## Rattus norvegicus Lrpprc (Leucine-rich PPR motif-containing protein, mitochondrial)

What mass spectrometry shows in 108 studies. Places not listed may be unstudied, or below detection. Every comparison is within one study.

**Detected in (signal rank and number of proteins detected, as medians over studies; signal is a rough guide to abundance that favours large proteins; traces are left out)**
• INS-1 832/13 cells  no. 81 of 3200 (1 study)
• R28 cells  no. 93 of 4200 (1 study)
• neurointermediate lobe of pituitary  no. 130 of 7400 (2 studies, 130 to 140)
• cardiomyocyte-neuron co-culture  no. 83 of 2500 (1 study)
• cardiomyocytes  no. 100 of 3500 (4 studies, 59 to 530)
• RCS cells  no. 100 of 3400 (1 study)
• lateral septum  no. 120 of 3800 (1 study)
• primitive heart tube  no. 180 of 7100 (1 study)
• left ventricle  no. 170 of 5400 (1 study)
• heart primordium  no. 210 of 7200 (1 study)
• nucleus accumbens  no. 190 of 5900 (2 studies, 140 to 250)
• INS-1 cells  no. 180 of 5000 (1 study)
• heart ventricle  no. 120 of 2100 (1 study)
• left atrium  no. 220 of 5600 (1 study)
• INS-1E cells  no. 240 of 6300 (2 studies, 30 to 440)
• right atrium  no. 240 of 5700 (1 study)
• right ventricle  no. 190 of 3200 (2 studies, 160 to 220)
• medial prefrontal cortex  no. 240 of 4500 (1 study)
• cardiac fibroblasts  no. 220 of 2800 (1 study)
• atrial cardiomyocytes  no. 290 of 4400 (1 study)
• cortical neurons  no. 300 of 3300 (2 studies, 150 to 440)
• heart left ventricle  no. 340 of 3300 (5 studies, 40 to 520)
• oligodendrocyte precursor cells  no. 360 of 3400 (1 study)
• heart  no. 290 of 2100 (13 studies, middle half 240 to 440)
• kidney tubules  no. 530 of 5900 (1 study)
• astrocytes  no. 450 of 3700 (1 study)
• NR8383 macrophages  no. 270 of 1300 (1 study)
• ovary  no. 380 of 2400 (1 study)
• frontal cortex  no. 600 of 5800 (2 studies, 150 to 1000)
• cultured neuronal cells  no. 670 of 6300 (1 study)
• thymus  no. 530 of 3800 (1 study)
• prostate  no. 550 of 3900 (1 study)
• medial amygdala  no. 640 of 4500 (1 study)
• hippocampus  no. 630 of 4200 (10 studies, middle half 210 to 910)
• kidney  no. 620 of 4000 (6 studies, 500 to 1000)
• glomerulus  no. 810 of 6200 (1 study)
• neocortex  no. 590 of 3300 (1 study)
• NR8383 cells  no. 630 of 3700 (2 studies, 320 to 940)
• spinal dorsal horn  no. 450 of 1700 (1 study)
• muscle  no. 490 of 1400 (1 study)
• cerebellar white matter  no. 970 of 4900 (1 study)
• C6 cells  no. 460 of 1100 (2 studies, 390 to 530)
• skeletal muscle  no. 720 of 2600 (2 studies, 510 to 940)
• colon  no. 610 of 1800 (1 study)
• liver  no. 840 of 3300 (12 studies, middle half 570 to 950)
• brain  no. 820 of 3000 (8 studies, middle half 660 to 960)
• cerebellum molecular layer  no. 1100 of 5100 (1 study)
• primary hepatocytes  no. 720 of 2200 (1 study)
• PC12 cells  no. 960 of 3700 (2 studies, 88 to 1800)
• trigeminal ganglion  no. 1100 of 4800 (1 study)
• bone marrow mesenchymal stromal cells  no. 1400 of 7300 (1 study)
• plantaris muscle  no. 550 of 1100 (1 study)
• submandibular gland  no. 1100 of 4700 (1 study)
• testis  no. 910 of 3000 (4 studies, 790 to 1300)
• cerebral cortex  no. 1100 of 3900 (1 study)
• cochlea  no. 880 of 2000 (1 study)
• spinal cord  no. 1500 of 5500 (4 studies, 910 to 1700)
• liver microtissues  no. 610 of 880 (1 study)
• spleen  no. 1200 of 2600 (1 study)
• lung  no. 1800 of 5100 (3 studies, 1400 to 2100)

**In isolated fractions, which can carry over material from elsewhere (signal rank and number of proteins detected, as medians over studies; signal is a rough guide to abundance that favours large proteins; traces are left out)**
• cultured neurons, membranes  no. 41 of 2300 (1 study)
• frontal cortex, synaptosomes  no. 91 of 6700 (1 study)
• cardiomyocytes, membranes and myofilaments  no. 68 of 1500 (1 study)
• INS-1E cells, membranes  no. 180 of 9300 (1 study)
• heart, mitochondria  no. 75 of 790 (1 study)
• prefrontal cortex, synaptosomes  no. 130 of 1800 (1 study)
• hippocampus, synaptoneurosomes  no. 210 of 3800 (1 study)
• right ventricle, mitochondria  no. 170 of 2500 (1 study)
• L6 myoblasts, membranes  no. 330 of 6200 (1 study)
• hippocampus, synaptosomes  no. 290 of 2100 (1 study)
• spermatids, manchette  no. 420 of 1700 (1 study)
• INS-1E cells, nucleus  no. 1100 of 9300 (1 study)
• striatum, membranes  no. 600 of 2400 (1 study)

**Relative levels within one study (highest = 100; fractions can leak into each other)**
• left ventricle 100, right ventricle 99, left atrium 47, right atrium 43
• heart 100, kidney 81, skeletal muscle 80, brain 56, down to lung 13
• kidney 100, skeletal muscle 61, testis 46, lung 22
• fractions of INS-1E cells: membranes 100, whole 38, nucleus 19, cytoplasm 1

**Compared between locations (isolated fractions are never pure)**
• Rattus norvegicus | cardiac fibroblasts vs cardiomyocytes | 2.3x lower (n=3)
• femoral bone tissue of rats | defect callus with scaffold vs contralateral bone, diabetic rats, 21 days | 1.5x lower (n=4)
• Rattus norvegicus INS-1E cells | cytoplasm vs total lysate | 66x lower (n=3)
• Rattus norvegicus INS-1E cells | membrane fraction vs total lysate | 2.1x higher (n=3)
• Rattus norvegicus INS-1E cells | nucleus vs total lysate | 2x lower (n=3)
• Rattus norvegicus | kidney vs lung | 6.8x higher (n=8, technical repeats)
• Rattus norvegicus | kidney vs liver | 1.7x higher (n=3)
• Rattus norvegicus | tubules vs glomeruli, after ex vivo perifusion | 2.1x higher (n=3)
• heart tissue of rats | left atrium vs left ventricle | 2.1x lower (n=3)
• Rattus norvegicus | lung vs kidney | 4.9x lower (n=4)
• Rattus norvegicus | skeletal muscle vs liver, both fresh frozen | 1.7x higher (n=4)
• heart tissue of rats | right atrium vs right ventricle | 2.3x lower (n=3)
• Rattus norvegicus | leg muscle vs kidney | 1.5x lower (n=4)
• Rattus norvegicus | testis vs kidney | 2.1x lower (n=4)